**translocase of inner mitochondrial membrane 22 homolog (yeast) (TIMM22) in Equus caballus [ENSECAP00000021323]**

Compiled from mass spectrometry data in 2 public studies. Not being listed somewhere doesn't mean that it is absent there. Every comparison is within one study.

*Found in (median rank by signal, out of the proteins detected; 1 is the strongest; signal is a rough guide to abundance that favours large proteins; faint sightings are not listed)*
* left ventricle	no. 2000 of 4500 (1 study)
* right ventricle	no. 2400 of 4600 (1 study)
* left atrium	no. 2400 of 4500 (1 study)
* superficial digital flexor tendon	no. 2500 of 4600 (1 study)
* right atrium	no. 2800 of 4800 (1 study)